## Tmem128, Transmembrane protein 128 in Mus musculus

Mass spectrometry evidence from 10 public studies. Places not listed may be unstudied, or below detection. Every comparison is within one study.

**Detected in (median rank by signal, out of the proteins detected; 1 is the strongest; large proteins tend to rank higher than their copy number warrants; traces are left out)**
CGR8 cells — rank 3100 of 6000 (1 study)
round spermatids — rank 3900 of 7000 (1 study)
testis — rank 4700 of 8400 (1 study)
microglia — rank 4600 of 7000 (1 study)
BV-2 cells — rank 5200 of 8100 (1 study)
embryonic fibroblasts — rank 5300 of 7600 (2 studies, 4400 to 6100)

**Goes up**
activated vs naive, in primary B cells from mouse lymph nodes: 7.1x (n=3)
LPS and IL-4 (24 h) vs naive, in CD19+ B cells sorted from lymph nodes of adult C57BL/6 mice: 3.4x (n=3)
Usp30 knockout vs wild type, both restimulated with anti-CD3 for 4.5 h plus cycloheximide, in in vitro activated cytotoxic T lymphocytes from mouse, maintained in IL-2: 1.8x (n=4)
Elp3 knockout vs control, both with 50 nM rapamycin, in mouse EPP2 pancreatic cancer cells with doxycycline-induced Cas9: 1.8x (n=5)

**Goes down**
MYCi361 vs untreated, both activated, in primary B cells from mouse lymph nodes: 4.4x (n=3)
cycloheximide vs none, during 4.5 h anti-CD3 restimulation, wild type, in in vitro activated cytotoxic T lymphocytes from mouse, maintained in IL-2: 3.2x (n=4)
day 3 vs day 0 of reprogramming, CYLD-deficient, in mouse embryonic fibroblasts and early iPSC colonies during reprogramming with Yamanaka factors: 2.3x (n=3)
200 nM halofuginone (5 h) vs untreated, in eIF2α S/S cells, in mouse embryonic fibroblasts with wild-type eIF2α (S/S): 1.3x (n=2)
200 nM halofuginone (5 h) vs untreated, in eIF2α A/A cells, in mouse embryonic fibroblasts with non-phosphorylatable eIF2α (S51A, A/A): 1.6x (n=2)